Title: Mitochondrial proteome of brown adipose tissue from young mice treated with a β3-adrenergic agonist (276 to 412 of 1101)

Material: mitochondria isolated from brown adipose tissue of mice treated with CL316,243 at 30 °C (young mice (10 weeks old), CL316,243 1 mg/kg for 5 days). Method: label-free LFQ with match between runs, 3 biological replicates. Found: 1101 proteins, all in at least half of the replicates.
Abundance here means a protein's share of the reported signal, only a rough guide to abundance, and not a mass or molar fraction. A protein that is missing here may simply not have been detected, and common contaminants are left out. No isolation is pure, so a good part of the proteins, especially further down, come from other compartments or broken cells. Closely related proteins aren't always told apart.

- H3-3a/H3-5/H3c1 – Histone H3.3 [P84244]: 250 ppm, annotated in: nucleus and chromosome
- Acaa1a – 3-ketoacyl-CoA thiolase A, peroxisomal [Q921H8]: 250 ppm, annotated in: peroxisome
- Acta1/Actc1/Acta2/… – Actin, alpha skeletal muscle [P68134]: 250 ppm, annotated in: cytoplasm and cytoskeleton
- Slc25a22 – Mitochondrial glutamate carrier 1 [Q9D6M3]: 240 ppm, annotated in: mitochondrion
- Macrod1 – ADP-ribose glycohydrolase MACROD1 [Q922B1]: 240 ppm, annotated in: nucleus
- Bcl2l13 – Bcl-2-like protein 13 [P59017]: 240 ppm, annotated in: mitochondrion
- Gnb2 – Guanine nucleotide-binding protein G(I)/G(S)/G(T) subunit beta-2 [P62880]: 230 ppm, annotated in: cytoplasm and perinuclear region
- Ank1 – Ankyrin-1 [Q02357]: 230 ppm, annotated in: cytoplasm and cytoskeleton
- Ldhd – Probable D-lactate dehydrogenase, mitochondrial [Q7TNG8]: 230 ppm, annotated in: mitochondrion
- Atp5me – ATP synthase F(0) complex subunit e, mitochondrial [Q06185]: 230 ppm, annotated in: mitochondrion
- Plec – Plectin [Q9QXS1]: 230 ppm, annotated in: cytoplasm and cytoskeleton
- Ndufb7 – NADH dehydrogenase [ubiquinone] 1 beta subcomplex subunit 7 [Q9CR61]: 230 ppm, annotated in: mitochondrion
- Prxl2a – Peroxiredoxin-like 2A [Q9CYH2]: 230 ppm, annotated in: cytoplasm and secreted
- Ndufb11 – NADH dehydrogenase [ubiquinone] 1 beta subcomplex subunit 11, mitochondrial [O09111]: 220 ppm, annotated in: mitochondrion
- Dhodh – Dihydroorotate dehydrogenase (quinone), mitochondrial [O35435]: 220 ppm, annotated in: mitochondrion
- Sptb – Spectrin beta chain, erythrocytic [P15508]: 220 ppm, annotated in: cytoplasm and cytoskeleton
- Dbi – Acyl-CoA-binding protein [P31786]: 220 ppm, annotated in: endoplasmic reticulum and Golgi
- Acad11 – Acyl-CoA dehydrogenase family member 11 [Q80XL6]: 220 ppm, annotated in: peroxisome and mitochondrion
- Tkt – Transketolase [P40142]: 220 ppm
- Afg1l – AFG1-like ATPase [Q3V384]: 210 ppm, annotated in: mitochondrion
- Txnrd2 – Thioredoxin reductase 2, mitochondrial [Q9JLT4]: 210 ppm, annotated in: mitochondrion
- Ndufb6 – NADH dehydrogenase [ubiquinone] 1 beta subcomplex subunit 6 [Q3UIU2]: 210 ppm, annotated in: mitochondrion
- Tspo – Translocator protein [P50637]: 210 ppm, annotated in: mitochondrion and membrane
- Echdc3 – Enoyl-CoA hydratase domain-containing protein 3, mitochondrial [Q9D7J9]: 210 ppm, annotated in: mitochondrion
- Prdx1 – Peroxiredoxin-1 [P35700]: 200 ppm, annotated in: cytoplasm
- Mpc1 – Mitochondrial pyruvate carrier 1 [P63030]: 200 ppm, annotated in: mitochondrion
- Fam162a – Protein FAM162A [Q9D6U8]: 200 ppm, annotated in: mitochondrion
- Mcee – Methylmalonyl-CoA epimerase, mitochondrial [Q9D1I5]: 200 ppm, annotated in: mitochondrion
- Tsfm – Elongation factor Ts, mitochondrial [Q9CZR8]: 200 ppm, annotated in: mitochondrion
- Stoml2 – Stomatin-like protein 2, mitochondrial [Q99JB2]: 200 ppm, annotated in: cell membrane and mitochondrion
- Tuba1b/Tuba1c/Tuba1a/… – Tubulin alpha-1B chain [P05213]: 190 ppm, annotated in: cytoplasm and cytoskeleton
- Poldip2 – Polymerase delta-interacting protein 2 [Q91VA6]: 190 ppm, annotated in: mitochondrion and nucleus
- Timm9 – Mitochondrial import inner membrane translocase subunit Tim9 [Q9WV98]: 190 ppm, annotated in: mitochondrion
- Tst – Thiosulfate sulfurtransferase [P52196]: 190 ppm, annotated in: mitochondrion
- Myh9 – Myosin-9 [Q8VDD5]: 190 ppm, annotated in: cytoplasm and cytoskeleton
- Slc25a51 – Mitochondrial nicotinamide adenine dinucleotide transporter SLC25A51 [Q5HZI9]: 190 ppm, annotated in: mitochondrion
- Nipsnap2 – Protein NipSnap homolog 2 [O55126]: 190 ppm, annotated in: mitochondrion and cytoplasm
- Coasy – Bifunctional coenzyme A synthase [Q9DBL7]: 180 ppm, annotated in: cytoplasm and mitochondrion
- Atp5mk – ATP synthase F(0) complex subunit k, mitochondrial [Q78IK2]: 180 ppm, annotated in: mitochondrion
- Ociad1 – OCIA domain-containing protein 1 [Q9CRD0]: 180 ppm, annotated in: endosome
- Gpx4 – Phospholipid hydroperoxide glutathione peroxidase GPX4 [O70325]: 180 ppm, annotated in: mitochondrion and cytoplasm
- Mgll – Monoglyceride lipase [O35678]: 180 ppm, annotated in: cytoplasm and cytosol
- Mtatp8 – ATP synthase F(0) complex subunit 8 [P03930]: 180 ppm, annotated in: mitochondrion
- Cavin2 – Caveolae-associated protein 2 [Q63918]: 180 ppm, annotated in: cytoplasm and cytosol
- Txn2 – Thioredoxin, mitochondrial [P97493]: 180 ppm, annotated in: mitochondrion
- Acot11 – Acyl-coenzyme A thioesterase 11 [Q8VHQ9]: 170 ppm, annotated in: mitochondrion and cytoplasm
- Cryzl2 – Quinone oxidoreductase-like protein 2 [Q3UNZ8]: 170 ppm
- Calr – Calreticulin [P14211]: 170 ppm, annotated in: endoplasmic reticulum and cytoplasm
- Cav1 – Caveolin-1 [P49817]: 170 ppm, annotated in: Golgi and cell membrane
- Kyat3 – Kynurenine--oxoglutarate transaminase 3 [Q71RI9]: 170 ppm
- Ndufaf1 – Complex I intermediate-associated protein 30, mitochondrial [Q9CWX2]: 170 ppm, annotated in: mitochondrion
- Clpx – ATP-dependent clpX-like chaperone, mitochondrial [Q9JHS4]: 170 ppm, annotated in: mitochondrion
- Gnas – Guanine nucleotide-binding protein G(s) subunit alpha isoforms short [P63094]: 170 ppm, annotated in: cell membrane
- Clpp – ATP-dependent Clp protease proteolytic subunit, mitochondrial [O88696]: 170 ppm, annotated in: mitochondrion
- Aldh5a1 – Succinate-semialdehyde dehydrogenase, mitochondrial [Q8BWF0]: 160 ppm, annotated in: mitochondrion
- Pmpcb – Mitochondrial-processing peptidase subunit beta [Q9CXT8]: 160 ppm, annotated in: mitochondrion
- Ptrh2 – Peptidyl-tRNA hydrolase 2, mitochondrial [Q8R2Y8]: 160 ppm, annotated in: mitochondrion
- Tomm70 – Mitochondrial import receptor subunit TOM70 [Q9CZW5]: 160 ppm, annotated in: mitochondrion
- Mtco1 – Cytochrome c oxidase subunit 1 [P00397]: 150 ppm, annotated in: mitochondrion
- Rmdn1 – Regulator of microtubule dynamics protein 1 [Q9DCV4]: 150 ppm, annotated in: cytoplasm and cytoskeleton
- Ccdc90b – Coiled-coil domain-containing protein 90B, mitochondrial [Q8C3X2]: 150 ppm, annotated in: mitochondrion
- Sfxn5 – Sideroflexin-5 [Q925N0]: 150 ppm, annotated in: mitochondrion
- Sdr39u1 – Epimerase family protein SDR39U1 [Q5M8N4]: 150 ppm
- Naxe – NAD(P)H-hydrate epimerase [Q8K4Z3]: 150 ppm, annotated in: mitochondrion and secreted
- Mfn2 – Mitofusin-2 [Q80U63]: 150 ppm, annotated in: mitochondrion
- Echdc1 – Ethylmalonyl-CoA decarboxylase [Q9D9V3]: 140 ppm, annotated in: cytoplasm and cytosol
- Taco1 – Translational activator of cytochrome c oxidase 1 [Q8K0Z7]: 140 ppm, annotated in: mitochondrion
- Dnajc11 – DnaJ homolog subfamily C member 11 [Q5U458]: 140 ppm, annotated in: mitochondrion
- Agpat2 – 1-acyl-sn-glycerol-3-phosphate acyltransferase beta [Q8K3K7]: 140 ppm, annotated in: endoplasmic reticulum
- Rtn4ip1 – NAD(P)H oxidoreductase RTN4IP1, mitochondrial [Q924D0]: 140 ppm, annotated in: mitochondrion
- Nme2 – Nucleoside diphosphate kinase B [Q01768]: 140 ppm, annotated in: cytoplasm and cell projection
- Pam16 – Mitochondrial import inner membrane translocase subunit TIM16 [Q9CQV1]: 140 ppm, annotated in: mitochondrion
- Ucp3 – Putative mitochondrial transporter UCP3 [P56501]: 140 ppm, annotated in: mitochondrion
- Mgst1 – Microsomal glutathione S-transferase 1 [Q91VS7]: 140 ppm, annotated in: endoplasmic reticulum and mitochondrion
- Nit2 – Omega-amidase NIT2 [Q9JHW2]: 140 ppm, annotated in: cytoplasm
- Vps13c – Intermembrane lipid transfer protein VPS13C [Q8BX70]: 140 ppm, annotated in: mitochondrion and lipid droplet
- Atp5mg – ATP synthase F(0) complex subunit g, mitochondrial [Q9CPQ8]: 140 ppm, annotated in: mitochondrion
- Lmna – Prelamin-A/C [P48678]: 130 ppm, annotated in: nucleus and nucleoplasm
- Atp5mf – ATP synthase F(0) complex subunit f, mitochondrial [P56135]: 130 ppm, annotated in: mitochondrion
- Abcb8 – Mitochondrial potassium channel ATP-binding subunit [Q9CXJ4]: 130 ppm, annotated in: mitochondrion
- Ecsit – Evolutionarily conserved signaling intermediate in Toll pathway, mitochondrial [Q9QZH6]: 130 ppm, annotated in: cytoplasm and nucleus
- H1-3 – Histone H1.3 [P43277]: 130 ppm, annotated in: nucleus and chromosome
- Hsp90ab1 – Heat shock protein HSP 90-beta [P11499]: 130 ppm, annotated in: cytoplasm and melanosome
- Por – NADPH--cytochrome P450 reductase [P37040]: 130 ppm, annotated in: endoplasmic reticulum
- Agk – Acylglycerol kinase, mitochondrial [Q9ESW4]: 130 ppm, annotated in: mitochondrion
- Ppia – Peptidyl-prolyl cis-trans isomerase A [P17742]: 130 ppm, annotated in: cytoplasm and secreted
- Slc25a19 – Mitochondrial thiamine pyrophosphate carrier [Q9DAM5]: 120 ppm, annotated in: mitochondrion
- Tbrg4 – FAST kinase domain-containing protein 4 [Q91YM4]: 120 ppm, annotated in: mitochondrion
- Pitrm1 – Presequence protease, mitochondrial [Q8K411]: 120 ppm, annotated in: mitochondrion
- Glod4 – Glyoxalase domain-containing protein 4 [Q9CPV4]: 120 ppm, annotated in: mitochondrion
- Cep290 – Centrosomal protein of 290 kDa [Q6A078]: 120 ppm, annotated in: cytoplasm and cytoskeleton
- Isca2 – Iron-sulfur cluster assembly 2 homolog, mitochondrial [Q9DCB8]: 120 ppm, annotated in: mitochondrion
- Msn – Moesin [P26041]: 120 ppm, annotated in: cell membrane and cytoplasm
- Mlycd – Malonyl-CoA decarboxylase, mitochondrial [Q99J39]: 120 ppm, annotated in: cytoplasm and mitochondrion
- Hmgcl – Hydroxymethylglutaryl-CoA lyase, mitochondrial [P38060]: 120 ppm, annotated in: mitochondrion and peroxisome
- Pdia6 – Protein disulfide-isomerase A6 [Q922R8]: 120 ppm, annotated in: endoplasmic reticulum and cell membrane
- Coa3 – Cytochrome c oxidase assembly factor 3 homolog, mitochondrial [Q9D2R6]: 120 ppm, annotated in: mitochondrion
- Oat – Ornithine aminotransferase, mitochondrial [P29758]: 120 ppm, annotated in: mitochondrion
- Pgk1 – Phosphoglycerate kinase 1 [P09411]: 120 ppm, annotated in: cytoplasm and cytosol
- Rab7a – Ras-related protein Rab-7a [P51150]: 120 ppm, annotated in: cytoplasmic vesicle and phagosome membrane
- Epb41l2 – Band 4.1-like protein 2 [O70318]: 120 ppm, annotated in: cytoplasm and cytoskeleton
- Ptcd3 – Small ribosomal subunit protein mS39 [Q14C51]: 120 ppm, annotated in: mitochondrion
- Eef1g – Elongation factor 1-gamma [Q9D8N0]: 120 ppm
- Acss3 – Acyl-CoA synthetase short-chain family member 3, mitochondrial [Q14DH7]: 120 ppm, annotated in: mitochondrion
- Ldha – L-lactate dehydrogenase A chain [P06151]: 110 ppm, annotated in: cytoplasm
- Hk1 – Hexokinase-1 [P17710]: 110 ppm, annotated in: mitochondrion and cytoplasm
- Chchd6 – MICOS complex subunit Mic25 [Q91VN4]: 110 ppm, annotated in: mitochondrion
- Aldh9a1 – 4-trimethylaminobutyraldehyde dehydrogenase [Q9JLJ2]: 110 ppm, annotated in: cytoplasm and cytosol
- Atp2a2 – Sarcoplasmic/endoplasmic reticulum calcium ATPase 2 [O55143]: 110 ppm, annotated in: endoplasmic reticulum and sarcoplasmic reticulum membrane
- Glrx5 – Glutaredoxin-related protein 5, mitochondrial [Q80Y14]: 110 ppm, annotated in: mitochondrion
- Dync1h1 – Cytoplasmic dynein 1 heavy chain 1 [Q9JHU4]: 110 ppm, annotated in: cytoplasm and cytoskeleton
- Nfu1 – NFU1 iron-sulfur cluster scaffold homolog, mitochondrial [Q9QZ23]: 110 ppm, annotated in: mitochondrion and cytoplasm
- Ganab – Neutral alpha-glucosidase AB [Q8BHN3]: 110 ppm, annotated in: endoplasmic reticulum and Golgi
- Apmap – Adipocyte plasma membrane-associated protein [Q9D7N9]: 110 ppm, annotated in: membrane
- Hsd17b12 – Very-long-chain 3-oxoacyl-CoA reductase [O70503]: 110 ppm, annotated in: endoplasmic reticulum
- Vapb – Vesicle-associated membrane protein-associated protein B [Q9QY76]: 110 ppm, annotated in: endoplasmic reticulum
- Rhot2 – Mitochondrial Rho GTPase 2 [Q8JZN7]: 110 ppm, annotated in: mitochondrion
- Gcsh – Glycine cleavage system H protein, mitochondrial [Q91WK5]: 110 ppm, annotated in: mitochondrion
- Lypla1 – Acyl-protein thioesterase 1 [P97823]: 110 ppm, annotated in: cytoplasm and cell membrane
- Q8VE95 – UPF0598 protein C8orf82 homolog: 100 ppm
- Dap3 – Small ribosomal subunit protein mS29 [Q9ER88]: 100 ppm, annotated in: mitochondrion
- Mmaa – Methylmalonic aciduria type A homolog, mitochondrial [Q8C7H1]: 100 ppm, annotated in: mitochondrion and cytoplasm
- Timm23 – Mitochondrial import inner membrane translocase subunit Tim23 [Q9WTQ8]: 100 ppm, annotated in: mitochondrion
- Mrps27 – Small ribosomal subunit protein mS27 [Q8BK72]: 100 ppm, annotated in: cytoplasm and mitochondrion
- Mdh1 – Malate dehydrogenase, cytoplasmic [P14152]: 100 ppm, annotated in: cytoplasm and cytosol
- Serhl – Serine hydrolase-like protein [Q9EPB5]: 100 ppm, annotated in: cytoplasm and perinuclear region
- Mrpl39 – Large ribosomal subunit protein mL39 [Q9JKF7]: 100 ppm, annotated in: mitochondrion
- Gpx1 – Glutathione peroxidase 1 [P11352]: 100 ppm, annotated in: cytoplasm and mitochondrion
- Mrps22 – Small ribosomal subunit protein mS22 [Q9CXW2]: 100 ppm, annotated in: mitochondrion
- Rplp2 – Large ribosomal subunit protein P2 [P99027]: 100 ppm
- Stom – Stomatin [P54116]: 99 ppm, annotated in: cell membrane and cytoplasm
- mt-Nd2 – NADH-ubiquinone oxidoreductase chain 2 [P03893]: 97 ppm, annotated in: mitochondrion
- Gnb1 – Guanine nucleotide-binding protein G(I)/G(S)/G(T) subunit beta-1 [P62874]: 97 ppm
- Cd14 – Monocyte differentiation antigen CD14 [P10810]: 97 ppm, annotated in: cell membrane and secreted
- Naxd – ATP-dependent (S)-NAD(P)H-hydrate dehydratase [Q9CZ42]: 97 ppm, annotated in: mitochondrion
- Lgals1 – Galectin-1 [P16045]: 96 ppm, annotated in: secreted and extracellular space
- Mtarc2 – Mitochondrial amidoxime reducing component 2 [Q922Q1]: 96 ppm, annotated in: mitochondrion and peroxisome